OsJ_28892 – glucose-6-phosphate 1-epimerase, Oryza sativa

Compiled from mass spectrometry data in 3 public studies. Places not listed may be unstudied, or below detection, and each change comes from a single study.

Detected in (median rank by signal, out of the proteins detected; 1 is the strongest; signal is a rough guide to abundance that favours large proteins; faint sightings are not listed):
- cultured cells [no. 950 of 1900 (1 study)]
- leaf [no. 3000 of 7700 (2 studies, 2800 to 3300)]

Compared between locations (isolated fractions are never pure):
- seed vs leaf [Oryza sativa]: 3.5× lower (n=3)